G3NSL4, Ceruloplasmin in Gasterosteus aculeatus

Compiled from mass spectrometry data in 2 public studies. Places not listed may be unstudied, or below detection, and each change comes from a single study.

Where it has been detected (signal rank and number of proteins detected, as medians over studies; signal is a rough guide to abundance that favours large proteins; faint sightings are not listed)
- body cavity fluid (Gasterosteus aculeatus with Schistocephalus solidus) [#28 of 180 (1 study)]
- body cavity fluid [#27 of 150 (1 study)]
- gill [#560 of 1200 (1 study)]